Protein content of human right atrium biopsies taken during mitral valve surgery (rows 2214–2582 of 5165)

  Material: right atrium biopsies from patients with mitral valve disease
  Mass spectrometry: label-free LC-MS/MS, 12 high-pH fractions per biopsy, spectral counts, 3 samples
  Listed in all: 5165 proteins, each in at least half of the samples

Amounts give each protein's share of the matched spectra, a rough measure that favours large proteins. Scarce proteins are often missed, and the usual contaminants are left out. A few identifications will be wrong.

| Symbol | Protein name | Abundance (ppm) | Seen in |
| --- | --- | --- | --- |
| SPRYD7 | SPRY domain-containing protein 7 | 71 | 3/3 |
| D2HGDH | D-2-hydroxyglutarate dehydrogenase, mitochondrial | 71 | 3/3 |
| STAU2 | Double-stranded RNA-binding protein Staufen homolog 2 | 71 | 3/3 |
| MRPS24 | Small ribosomal subunit protein uS3m | 71 | 3/3 |
| HERC4 | Probable E3 ubiquitin-protein ligase HERC4 | 71 | 3/3 |
| LMOD3 | Leiomodin-3 | 71 | 3/3 |
| SEC24B | Protein transport protein Sec24B | 71 | 3/3 |
| COL1A1 | Collagen alpha-1(I) chain | 71 | 3/3 |
| STAT5A | Signal transducer and activator of transcription 5A | 71 | 3/3 |
| SPRYD4 | SPRY domain-containing protein 4 | 71 | 3/3 |
| TSN | Translin | 71 | 3/3 |
| ATRN | Attractin | 71 | 3/3 |
| EIF4A3 | Eukaryotic initiation factor 4A-III | 71 | 3/3 |
| DCAF6 | DDB1- and CUL4-associated factor 6 | 71 | 3/3 |
| CARS2 | Probable cysteine--tRNA ligase, mitochondrial | 71 | 3/3 |
| SNRNP200 | U5 small nuclear ribonucleoprotein 200 kDa helicase | 71 | 3/3 |
| MRPL2 | Large ribosomal subunit protein uL2m | 70 | 3/3 |
| CHMP1B | Charged multivesicular body protein 1b | 70 | 3/3 |
| IGHV3-7 | Immunoglobulin heavy variable 3-7 | 70 | 3/3 |
| CD151 | CD151 antigen | 70 | 3/3 |
| PGRMC1 | Membrane-associated progesterone receptor component 1 | 70 | 3/3 |
| TMA7 | Translation machinery-associated protein 7 | 70 | 3/3 |
| CLTA | Clathrin light chain A | 70 | 3/3 |
| COL15A1 | Collagen alpha-1(XV) chain | 70 | 3/3 |
| SH3GLB2 | Endophilin-B2 | 70 | 3/3 |
| COL1A2 | Collagen alpha-2(I) chain | 70 | 3/3 |
| SIRT3 | NAD-dependent protein deacetylase sirtuin-3, mitochondrial | 70 | 3/3 |
| MRPL24 | Large ribosomal subunit protein uL24m | 70 | 3/3 |
| COX20 | Cytochrome c oxidase assembly protein COX20, mitochondrial | 70 | 3/3 |
| EXOC6B | Exocyst complex component 6B | 70 | 3/3 |
| GLIPR2 | Golgi-associated plant pathogenesis-related protein 1 | 70 | 3/3 |
| MYDGF | Myeloid-derived growth factor | 70 | 3/3 |
| MAPDA | N6-Methyl-AMP deaminase | 69 | 3/3 |
| DFFA | DNA fragmentation factor subunit alpha | 69 | 3/3 |
| THAP4 | Peroxynitrite isomerase THAP4 | 69 | 3/3 |
| CFD | Complement factor D | 69 | 3/3 |
| SNRPD3 | Small nuclear ribonucleoprotein Sm D3 | 69 | 3/3 |
| DCLK1 | Serine/threonine-protein kinase DCLK1 | 69 | 3/3 |
| TRA2B | Transformer-2 protein homolog beta | 69 | 3/3 |
| PFN2 | Profilin-2 | 69 | 3/3 |
| PGM3 | Phosphoacetylglucosamine mutase | 69 | 3/3 |
| DEFA3 | Neutrophil defensin 3 | 69 | 3/3 |
| GRN | Progranulin | 69 | 3/3 |
| ALYREF | THO complex subunit 4 | 69 | 3/3 |
| NBEA | Neurobeachin | 69 | 3/3 |
| PPM1F | Protein phosphatase 1F | 69 | 3/3 |
| TAX1BP3 | Tax1-binding protein 3 | 69 | 3/3 |
| HNRNPH2 | Heterogeneous nuclear ribonucleoprotein H2 | 69 | 3/3 |
| BZW1 | eIF5-mimic protein 2 | 69 | 3/3 |
| FGF1 | Fibroblast growth factor 1 | 69 | 3/3 |
| CDK5RAP3 | CDK5 regulatory subunit-associated protein 3 | 69 | 3/3 |
| OAT | Ornithine aminotransferase, mitochondrial | 69 | 3/3 |
| PPP3CA | Protein phosphatase 3 catalytic subunit alpha | 69 | 3/3 |
| AKR1C2 | Aldo-keto reductase family 1 member C2 | 69 | 3/3 |
| ASPG | 60 kDa lysophospholipase | 69 | 3/3 |
| CLIC2 | Chloride intracellular channel protein 2 | 69 | 3/3 |
| ARPP19 | cAMP-regulated phosphoprotein 19 | 69 | 3/3 |
| ATXN2 | Ataxin-2 | 69 | 3/3 |
| PMM2 | Phosphomannomutase 2 | 69 | 3/3 |
| NEFM | Neurofilament medium polypeptide | 69 | 3/3 |
| VPS33A | Vacuolar protein sorting-associated protein 33A | 69 | 3/3 |
| SACM1L | Phosphatidylinositol-3-phosphatase SAC1 | 69 | 3/3 |
| BST2 | Bone marrow stromal antigen 2 | 68 | 3/3 |
| TPSB2 | Tryptase beta-2 | 68 | 3/3 |
| COA6 | Cytochrome c oxidase assembly factor 6 homolog | 68 | 3/3 |
| PTPA | Serine/threonine-protein phosphatase 2A activator | 68 | 3/3 |
| MRPS33 | Small ribosomal subunit protein mS33 | 68 | 3/3 |
| KIFBP | KIF-binding protein | 68 | 3/3 |
| P0DOX3 | Immunoglobulin delta heavy chain | 68 | 3/3 |
| CUTA | Protein CutA | 68 | 3/3 |
| CLPX | ATP-dependent clpX-like chaperone, mitochondrial | 68 | 3/3 |
| LIMS2 | LIM and senescent cell antigen-like-containing domain protein 2 | 68 | 3/3 |
| APOC2 | Apolipoprotein C-II | 68 | 3/3 |
| HOMER1 | Homer protein homolog 1 | 68 | 3/3 |
| LAMTOR1 | Ragulator complex protein LAMTOR1 | 68 | 3/3 |
| HMGN4 | High mobility group nucleosome-binding domain-containing protein 4 | 68 | 3/3 |
| ITSN2 | Intersectin-2 | 67 | 3/3 |
| SDCBP | Syntenin-1 | 67 | 3/3 |
| MFGE8 | Lactadherin | 67 | 3/3 |
| LIAS | Lipoyl synthase, mitochondrial | 67 | 3/3 |
| DNAJB1 | DnaJ homolog subfamily B member 1 | 67 | 3/3 |
| ANO6 | Anoctamin-6 | 67 | 3/3 |
| SRP14 | Signal recognition particle 14 kDa protein | 67 | 3/3 |
| TIPRL | TIP41-like protein | 67 | 3/3 |
| SEC13 | Protein SEC13 homolog | 67 | 3/3 |
| IGKV3-20 | Immunoglobulin kappa variable 3-20 | 67 | 3/3 |
| SLC16A1 | Monocarboxylate transporter 1 | 67 | 3/3 |
| ANP32E | Acidic leucine-rich nuclear phosphoprotein 32 family member E | 67 | 3/3 |
| PRPSAP2 | Phosphoribosyl pyrophosphate synthase-associated protein 2 | 67 | 3/3 |
| GAS7 | Growth arrest-specific protein 7 | 67 | 3/3 |
| CHCHD7 | Coiled-coil-helix-coiled-coil-helix domain-containing protein 7 | 67 | 3/3 |
| PLCG1 | 1-phosphatidylinositol 4,5-bisphosphate phosphodiesterase gamma-1 | 67 | 3/3 |
| THTPA | Thiamine-triphosphatase | 67 | 3/3 |
| ATP6V1D | V-type proton ATPase subunit D | 67 | 3/3 |
| CYB5A | Cytochrome b5 | 67 | 3/3 |
| DHX30 | ATP-dependent RNA helicase DHX30 | 67 | 3/3 |
| PICALM | Phosphatidylinositol-binding clathrin assembly protein | 67 | 3/3 |
| INMT | Indolethylamine N-methyltransferase | 67 | 2/3 |
| GAMT | Guanidinoacetate N-methyltransferase | 67 | 3/3 |
| FNTA | Protein farnesyltransferase/geranylgeranyltransferase type-1 subunit alpha | 67 | 3/3 |
| CTBP1 | C-terminal-binding protein 1 | 67 | 3/3 |
| EMILIN3 | EMILIN-3 | 66 | 3/3 |
| GMPR2 | GMP reductase 2 | 66 | 3/3 |
| PPM1B | Protein phosphatase 1B | 66 | 3/3 |
| FKBP15 | FK506-binding protein 15 | 66 | 3/3 |
| SLC25A10 | Mitochondrial dicarboxylate carrier | 66 | 3/3 |
| CCDC124 | Coiled-coil domain-containing protein 124 | 66 | 3/3 |
| ATP6V1H | V-type proton ATPase subunit H | 66 | 3/3 |
| RAB3GAP2 | Rab3 GTPase-activating protein non-catalytic subunit | 66 | 3/3 |
| LMAN2 | Vesicular integral-membrane protein VIP36 | 66 | 3/3 |
| VSNL1 | Visinin-like protein 1 | 66 | 3/3 |
| MICOS13 | MICOS complex subunit MIC13 | 66 | 3/3 |
| DGKZ | Diacylglycerol kinase zeta | 66 | 3/3 |
| CARHSP1 | Calcium-regulated heat-stable protein 1 | 66 | 3/3 |
| ACOX1 | Peroxisomal acyl-coenzyme A oxidase 1 | 66 | 3/3 |
| RPN2 | Dolichyl-diphosphooligosaccharide--protein glycosyltransferase subunit 2 | 65 | 3/3 |
| LGMN | Legumain | 65 | 3/3 |
| EIF3M | Eukaryotic translation initiation factor 3 subunit M | 65 | 3/3 |
| TP53I11 | Tumor protein p53-inducible protein 11 | 65 | 3/3 |
| MRPL43 | Large ribosomal subunit protein mL43 | 65 | 3/3 |
| GATB | Glutamyl-tRNA(Gln) amidotransferase subunit B, mitochondrial | 65 | 3/3 |
| COQ10B | Coenzyme Q-binding protein COQ10 homolog B, mitochondrial | 65 | 3/3 |
| FMOD | Fibromodulin | 65 | 3/3 |
| COX7A2 | Cytochrome c oxidase subunit 7A2, mitochondrial | 65 | 3/3 |
| SRPRB | Signal recognition particle receptor subunit beta | 65 | 3/3 |
| GRIPAP1 | GRIP1-associated protein 1 | 65 | 3/3 |
| PCOLCE | Procollagen C-endopeptidase enhancer 1 | 65 | 3/3 |
| SDSL | Serine dehydratase-like | 65 | 3/3 |
| MATN2 | Matrilin-2 | 65 | 3/3 |
| SMAP1 | Stromal membrane-associated protein 1 | 65 | 3/3 |
| EFEMP2 | EGF-containing fibulin-like extracellular matrix protein 2 | 65 | 3/3 |
| ENDOD1 | Endonuclease domain-containing 1 protein | 65 | 3/3 |
| RHOG | Rho-related GTP-binding protein RhoG | 65 | 3/3 |
| SFXN3 | Sideroflexin-3 | 65 | 3/3 |
| C1QB | Complement C1q subcomponent subunit B | 65 | 3/3 |
| PKN2 | Serine/threonine-protein kinase N2 | 65 | 3/3 |
| CORIN | Atrial natriuretic peptide-converting enzyme | 65 | 3/3 |
| TRAFD1 | TRAF-type zinc finger domain-containing protein 1 | 65 | 3/3 |
| MTMR6 | Phosphatidylinositol-3,5-bisphosphate 3-phosphatase MTMR6 | 64 | 3/3 |
| RAE1 | mRNA export factor RAE1 | 64 | 3/3 |
| COPE | Coatomer subunit epsilon | 64 | 3/3 |
| ERLIN1 | Erlin-1 | 64 | 3/3 |
| DNAJB6 | DnaJ homolog subfamily B member 6 | 64 | 3/3 |
| RABL6 | Rab-like protein 6 | 64 | 3/3 |
| RPL27A | Large ribosomal subunit protein uL15 | 64 | 3/3 |
| AP2A2 | AP-2 complex subunit alpha-2 | 64 | 3/3 |
| UBE2K | Ubiquitin-conjugating enzyme E2 K | 64 | 3/3 |
| GIGYF2 | GRB10-interacting GYF protein 2 | 64 | 3/3 |
| PPP6C | Serine/threonine-protein phosphatase 6 catalytic subunit | 64 | 3/3 |
| CPSF6 | Cleavage and polyadenylation specificity factor subunit 6 | 64 | 3/3 |
| DPYD | Dihydropyrimidine dehydrogenase [NADP(+)] | 64 | 3/3 |
| DYNLL1 | Dynein light chain 1, cytoplasmic | 64 | 3/3 |
| YTHDF3 | YTH domain-containing family protein 3 | 64 | 3/3 |
| CHD4 | Chromodomain-helicase-DNA-binding protein 4 | 64 | 3/3 |
| CSNK2B | Casein kinase II subunit beta | 64 | 3/3 |
| GPC1 | Glypican-1 | 64 | 3/3 |
| DAAM1 | Disheveled-associated activator of morphogenesis 1 | 64 | 3/3 |
| GOLGA2 | Golgin subfamily A member 2 | 64 | 3/3 |
| ACTA2 | Actin, aortic smooth muscle | 64 | 3/3 |
| CSK | Tyrosine-protein kinase CSK | 64 | 3/3 |
| SERPINA7 | Thyroxine-binding globulin | 64 | 3/3 |
| PPP2R5A | Serine/threonine-protein phosphatase 2A 56 kDa regulatory subunit alpha isoform | 64 | 3/3 |
| SF3B3 | Splicing factor 3B subunit 3 | 63 | 3/3 |
| H6PD | GDH/6PGL endoplasmic bifunctional protein | 63 | 3/3 |
| H1-3 | Histone H1.3 | 63 | 3/3 |
| EPB41L1 | Band 4.1-like protein 1 | 63 | 3/3 |
| SYN2 | Synapsin-2 | 63 | 3/3 |
| BUB3 | Mitotic checkpoint protein BUB3 | 63 | 3/3 |
| SURF1 | Surfeit locus protein 1 | 63 | 3/3 |
| CHCHD2 | Coiled-coil-helix-coiled-coil-helix domain-containing protein 2 | 63 | 3/3 |
| LSM2 | U6 snRNA-associated Sm-like protein LSm2 | 63 | 3/3 |
| PTRHD1 | Putative peptidyl-tRNA hydrolase PTRHD1 | 63 | 3/3 |
| GCSH | Glycine cleavage system H protein, mitochondrial | 63 | 3/3 |
| PXDN | Peroxidasin homolog | 63 | 3/3 |
| TBCE | Tubulin-specific chaperone E | 63 | 3/3 |
| IGKC | Immunoglobulin kappa constant | 63 | 3/3 |
| ATP1B3 | Sodium/potassium-transporting ATPase subunit beta-3 | 63 | 3/3 |
| LIPE | Hormone-sensitive lipase | 63 | 3/3 |
| C8orf82 | UPF0598 protein C8orf82 | 62 | 3/3 |
| CDC42EP4 | Cdc42 effector protein 4 | 62 | 3/3 |
| CHTOP | Chromatin target of PRMT1 protein | 62 | 3/3 |
| CCDC51 | Mitochondrial potassium channel | 62 | 3/3 |
| SLC20A2 | Sodium-dependent phosphate transporter 2 | 62 | 3/3 |
| ICA1 | Islet cell autoantigen 1 | 62 | 3/3 |
| NSUN2 | RNA cytosine C(5)-methyltransferase NSUN2 | 62 | 3/3 |
| NFU1 | NFU1 iron-sulfur cluster scaffold homolog, mitochondrial | 62 | 3/3 |
| RPS23 | Small ribosomal subunit protein uS12 | 62 | 3/3 |
| SGSM1 | Small G protein signaling modulator 1 | 62 | 3/3 |
| TPD52 | Tumor protein D52 | 62 | 3/3 |
| TBRG4 | FAST kinase domain-containing protein 4 | 62 | 3/3 |
| ARRB1 | Beta-arrestin-1 | 62 | 3/3 |
| IRF2BP2 | Interferon regulatory factor 2-binding protein 2 | 62 | 3/3 |
| PELO | Protein pelota homolog | 62 | 3/3 |
| MRPL38 | Large ribosomal subunit protein mL38 | 62 | 3/3 |
| STAT6 | Signal transducer and activator of transcription 6 | 62 | 3/3 |
| BICD2 | Protein bicaudal D homolog 2 | 62 | 3/3 |
| THUMPD1 | THUMP domain-containing protein 1 | 62 | 3/3 |
| CC2D1A | Coiled-coil and C2 domain-containing protein 1A | 62 | 3/3 |
| SCARB2 | Lysosome membrane protein 2 | 62 | 3/3 |
| ADRM1 | Proteasomal ubiquitin receptor ADRM1 | 62 | 3/3 |
| SYNE2 | Nesprin-2 | 62 | 3/3 |
| COG1 | Conserved oligomeric Golgi complex subunit 1 | 62 | 3/3 |
| SNRPA | U1 small nuclear ribonucleoprotein A | 61 | 3/3 |
| PDXDC1 | Pyridoxal-dependent decarboxylase domain-containing protein 1 | 61 | 3/3 |
| RNF181 | E3 ubiquitin-protein ligase RNF181 | 61 | 3/3 |
| MRPS14 | Small ribosomal subunit protein uS14m | 61 | 3/3 |
| IGLV3-9 | Immunoglobulin lambda variable 3-9 | 61 | 3/3 |
| NLN | Neurolysin, mitochondrial | 61 | 3/3 |
| MRPL14 | Large ribosomal subunit protein uL14m | 61 | 3/3 |
| SUGP2 | SURP and G-patch domain-containing protein 2 | 61 | 3/3 |
| EXOC2 | Exocyst complex component 2 | 60 | 3/3 |
| PI16 | Peptidase inhibitor 16 | 60 | 3/3 |
| COL18A1 | Collagen alpha-1(XVIII) chain | 60 | 3/3 |
| RPL38 | Large ribosomal subunit protein eL38 | 60 | 3/3 |
| ISCA2 | Iron-sulfur cluster assembly 2 homolog, mitochondrial | 60 | 3/3 |
| TMEM109 | Voltage-gated monoatomic cation channel TMEM109 | 60 | 3/3 |
| DIAPH1 | Protein diaphanous homolog 1 | 60 | 3/3 |
| SLC30A9 | Proton-coupled zinc antiporter SLC30A9, mitochondrial | 60 | 3/3 |
| CNPY3 | Protein canopy homolog 3 | 60 | 3/3 |
| PCBP2 | Poly(rC)-binding protein 2 | 60 | 3/3 |
| NPEPL1 | Probable aminopeptidase NPEPL1 | 60 | 3/3 |
| MRPL16 | Large ribosomal subunit protein uL16m | 60 | 3/3 |
| COLGALT1 | Procollagen galactosyltransferase 1 | 60 | 3/3 |
| LRRC59 | Leucine-rich repeat-containing protein 59 | 60 | 3/3 |
| MRPL41 | Large ribosomal subunit protein mL41 | 60 | 3/3 |
| CDH5 | Cadherin-5 | 60 | 3/3 |
| SRSF5 | Serine/arginine-rich splicing factor 5 | 60 | 3/3 |
| GOSR2 | Golgi SNAP receptor complex member 2 | 60 | 3/3 |
| CARS1 | Cysteine--tRNA ligase, cytoplasmic | 60 | 3/3 |
| EVL | Ena/VASP-like protein | 60 | 3/3 |
| EIF2A | Eukaryotic translation initiation factor 2A | 60 | 3/3 |
| NHERF1 | Na(+)/H(+) exchange regulatory cofactor NHE-RF1 | 60 | 3/3 |
| EOGT | EGF domain-specific O-linked N-acetylglucosamine transferase | 60 | 3/3 |
| LAMTOR2 | Ragulator complex protein LAMTOR2 | 60 | 3/3 |
| PIP4K2B | Phosphatidylinositol 5-phosphate 4-kinase type-2 beta | 60 | 3/3 |
| CORO6 | Coronin-6 | 60 | 3/3 |
| PBDC1 | Protein PBDC1 | 60 | 3/3 |
| GOLGA5 | Golgin subfamily A member 5 | 60 | 3/3 |
| HHATL | Protein-cysteine N-palmitoyltransferase HHAT-like protein | 60 | 3/3 |
| TH | Tyrosine 3-monooxygenase | 60 | 3/3 |
| SYAP1 | Synapse-associated protein 1 | 60 | 3/3 |
| CALCOCO1 | Calcium-binding and coiled-coil domain-containing protein 1 | 60 | 3/3 |
| MRPS10 | Small ribosomal subunit protein uS10m | 59 | 3/3 |
| PPME1 | Protein phosphatase methylesterase 1 | 59 | 3/3 |
| ARPC4 | Actin-related protein 2/3 complex subunit 4 | 59 | 3/3 |
| SH3BGR | SH3 domain-binding glutamic acid-rich protein | 59 | 3/3 |
| GRAMD4 | GRAM domain-containing protein 4 | 59 | 3/3 |
| YES1 | Tyrosine-protein kinase Yes | 59 | 3/3 |
| ZC3HAV1 | Zinc finger CCCH-type antiviral protein 1 | 59 | 3/3 |
| YME1L1 | ATP-dependent zinc metalloprotease YME1L1 | 59 | 3/3 |
| EIF4E | Eukaryotic translation initiation factor 4E | 59 | 3/3 |
| HSPBP1 | Hsp70-binding protein 1 | 59 | 3/3 |
| NDUFC1 | NADH dehydrogenase [ubiquinone] 1 subunit C1, mitochondrial | 59 | 3/3 |
| LPIN1 | Phosphatidate phosphatase LPIN1 | 59 | 3/3 |
| MID1 | E3 ubiquitin-protein ligase Midline-1 | 59 | 3/3 |
| ZW10 | Centromere/kinetochore protein zw10 homolog | 59 | 3/3 |
| MRPL18 | Large ribosomal subunit protein uL18m | 59 | 3/3 |
| CSNK1A1 | Casein kinase I isoform alpha | 59 | 3/3 |
| PREPL | Prolyl endopeptidase-like | 59 | 3/3 |
| ANKFY1 | Rabankyrin-5 | 59 | 3/3 |
| C8G | Complement component C8 gamma chain | 59 | 3/3 |
| ETF1 | Eukaryotic peptide chain release factor subunit 1 | 59 | 3/3 |
| API5 | Apoptosis inhibitor 5 | 59 | 3/3 |
| ATP6V1C1 | V-type proton ATPase subunit C 1 | 59 | 3/3 |
| BLMH | Bleomycin hydrolase | 59 | 3/3 |
| ILF2 | Interleukin enhancer-binding factor 2 | 59 | 3/3 |
| ERO1A | ERO1-like protein alpha | 59 | 3/3 |
| CAMK1D | Calcium/calmodulin-dependent protein kinase type 1D | 59 | 3/3 |
| PRKACB | cAMP-dependent protein kinase catalytic subunit beta | 59 | 3/3 |
| ITGB4 | Integrin beta-4 | 58 | 3/3 |
| COL12A1 | Collagen alpha-1(XII) chain | 58 | 3/3 |
| UGDH | UDP-glucose 6-dehydrogenase | 58 | 3/3 |
| SERPINA4 | Kallistatin | 58 | 3/3 |
| TIMM8A | Mitochondrial import inner membrane translocase subunit Tim8 A | 58 | 3/3 |
| PGAM5 | Serine/threonine-protein phosphatase PGAM5, mitochondrial | 58 | 3/3 |
| RRAD | GTP-binding protein RAD | 58 | 3/3 |
| PPP1R1A | Protein phosphatase 1 regulatory subunit 1A | 58 | 3/3 |
| SUSD2 | Sushi domain-containing protein 2 | 58 | 3/3 |
| MTUS2 | Microtubule-associated tumor suppressor candidate 2 | 58 | 3/3 |
| SORBS3 | Vinexin | 58 | 3/3 |
| H2BC11 | Histone H2B type 1-J | 58 | 3/3 |
| HSCB | Iron-sulfur cluster co-chaperone protein HscB | 58 | 3/3 |
| HDDC3 | Guanosine-3',5'-bis(diphosphate) 3'-pyrophosphohydrolase MESH1 | 58 | 3/3 |
| LYRM1 | LYR motif-containing protein 1 | 58 | 3/3 |
| PDXP | Chronophin | 58 | 3/3 |
| PDS5B | Sister chromatid cohesion protein PDS5 homolog B | 57 | 3/3 |
| NEGR1 | Neuronal growth regulator 1 | 57 | 3/3 |
| NFIA | Nuclear factor 1 A-type | 57 | 3/3 |
| AKR1C3 | Aldo-keto reductase family 1 member C3 | 57 | 3/3 |
| CFHR1 | Complement factor H-related protein 1 | 57 | 3/3 |
| PRKCA | Protein kinase C alpha type | 57 | 3/3 |
| APOO | MICOS complex subunit MIC26 | 57 | 3/3 |
| PHYHD1 | Phytanoyl-CoA dioxygenase domain-containing protein 1 | 57 | 3/3 |
| MESD | LRP chaperone MESD | 57 | 3/3 |
| EIF2AK2 | Interferon-induced, double-stranded RNA-activated protein kinase | 57 | 3/3 |
| PPP1R14C | Protein phosphatase 1 regulatory subunit 14C | 57 | 3/3 |
| PDCD6 | Programmed cell death protein 6 | 57 | 3/3 |
| STYXL2 | Serine/threonine/tyrosine-interacting-like protein 2 | 57 | 3/3 |
| MTX1 | Metaxin-1 | 57 | 3/3 |
| EPS15 | Epidermal growth factor receptor substrate 15 | 57 | 3/3 |
| PHKG1 | Phosphorylase b kinase gamma catalytic chain, skeletal muscle/heart isoform | 57 | 3/3 |
| P4HA2 | Prolyl 4-hydroxylase subunit alpha-2 | 57 | 3/3 |
| TMEM126A | Transmembrane protein 126A | 57 | 3/3 |
| MTA2 | Metastasis-associated protein MTA2 | 57 | 3/3 |
| ARHGAP10 | Rho GTPase-activating protein 10 | 57 | 3/3 |
| NAA50 | N-alpha-acetyltransferase 50 | 57 | 3/3 |
| PHKA2 | Phosphorylase b kinase regulatory subunit alpha, liver isoform | 57 | 3/3 |
| LZIC | Protein LZIC | 57 | 3/3 |
| CHMP3 | Charged multivesicular body protein 3 | 57 | 3/3 |
| MKRN2 | E3 ubiquitin-protein ligase makorin-2 | 57 | 3/3 |
| UFSP2 | Ufm1-specific protease 2 | 57 | 3/3 |
| TRAPPC8 | Trafficking protein particle complex subunit 8 | 57 | 3/3 |
| ACTR10 | Actin-related protein 10 | 57 | 3/3 |
| PLIN5 | Perilipin-5 | 57 | 3/3 |
| PSMF1 | Proteasome inhibitor PI31 subunit | 57 | 3/3 |
| MAP1LC3A | Microtubule-associated protein 1 light chain 3 alpha | 57 | 3/3 |
| WDR44 | WD repeat-containing protein 44 | 57 | 3/3 |
| PSMD10 | 26S proteasome non-ATPase regulatory subunit 10 | 57 | 3/3 |
| SAE1 | SUMO-activating enzyme subunit 1 | 57 | 3/3 |
| GIMAP8 | GTPase IMAP family member 8 | 56 | 3/3 |
| HLA-DRB1 | HLA class II histocompatibility antigen, DRB1 beta chain | 56 | 3/3 |
| RASIP1 | Ras-interacting protein 1 | 56 | 3/3 |
| COTL1 | Coactosin-like protein | 56 | 3/3 |
| IGHV3-43D | Immunoglobulin heavy variable 3-43D | 56 | 3/3 |
| SNRPC | U1 small nuclear ribonucleoprotein C | 56 | 3/3 |
| ATP6V1G1 | V-type proton ATPase subunit G 1 | 56 | 3/3 |
| CD99 | CD99 antigen | 56 | 3/3 |
| UFC1 | Ubiquitin-fold modifier-conjugating enzyme 1 | 56 | 3/3 |
| DHODH | Dihydroorotate dehydrogenase (quinone), mitochondrial | 55 | 3/3 |
| TP53BP1 | TP53-binding protein 1 | 55 | 3/3 |
| SH3RF2 | E3 ubiquitin-protein ligase SH3RF2 | 55 | 3/3 |
| IGBP1 | Immunoglobulin-binding protein 1 | 55 | 3/3 |
| TBC1D1 | TBC1 domain family member 1 | 55 | 3/3 |
| ATG3 | Ubiquitin-like-conjugating enzyme ATG3 | 55 | 3/3 |
| PARS2 | Probable proline--tRNA ligase, mitochondrial | 55 | 3/3 |
| EMC2 | ER membrane protein complex subunit 2 | 55 | 3/3 |
| ARFIP1 | Arfaptin-1 | 55 | 3/3 |
| EFHD2 | EF-hand domain-containing protein D2 | 55 | 3/3 |
| DNAJB2 | DnaJ homolog subfamily B member 2 | 55 | 3/3 |
| MRPL50 | Large ribosomal subunit protein mL50 | 55 | 3/3 |
| SLC25A13 | Electrogenic aspartate/glutamate antiporter SLC25A13, mitochondrial | 55 | 3/3 |
| SERPINA6 | Corticosteroid-binding globulin | 55 | 3/3 |
| RPL23 | Large ribosomal subunit protein uL14 | 55 | 3/3 |
| PPIL3 | Peptidyl-prolyl cis-trans isomerase-like 3 | 55 | 3/3 |
| PVR | Poliovirus receptor | 55 | 3/3 |
| ARVCF | Splicing regulator ARVCF | 55 | 3/3 |
| TMEM205 | Transmembrane protein 205 | 55 | 3/3 |
| ISYNA1 | Inositol-3-phosphate synthase 1 | 55 | 3/3 |
| GTPBP1 | GTP-binding protein 1 | 55 | 3/3 |
| RABL3 | Rab-like protein 3 | 55 | 3/3 |
| LIMS3 | LIM and senescent cell antigen-like-containing domain protein 3 | 55 | 3/3 |
| SF3A2 | Splicing factor 3A subunit 2 | 55 | 3/3 |
| MRPL30 | Large ribosomal subunit protein uL30m | 55 | 3/3 |
| HAX1 | HCLS1-associated protein X-1 | 55 | 3/3 |
| APOM | Apolipoprotein M | 55 | 3/3 |
| RELA | Transcription factor p65 | 55 | 3/3 |
| SAFB | Scaffold attachment factor B1 | 55 | 3/3 |
| NDRG3 | Protein NDRG3 | 55 | 3/3 |
| CETN2 | Centrin-2 | 55 | 3/3 |
| SRP68 | Signal recognition particle subunit SRP68 | 55 | 3/3 |
| RBM20 | RNA-binding protein 20 | 55 | 3/3 |
| RAI14 | Ankycorbin | 55 | 3/3 |
| TARS3 | Threonine--tRNA ligase 2, cytoplasmic | 55 | 3/3 |
| TUBB3 | Tubulin beta-3 chain | 55 | 3/3 |
| SCYL1 | N-terminal kinase-like protein | 55 | 3/3 |
| SNAP23 | Synaptosomal-associated protein 23 | 55 | 3/3 |
| FSTL1 | Follistatin-related protein 1 | 55 | 3/3 |
| MTHFS | 5-formyltetrahydrofolate cyclo-ligase | 55 | 3/3 |
| GEMIN5 | Gem-associated protein 5 | 55 | 3/3 |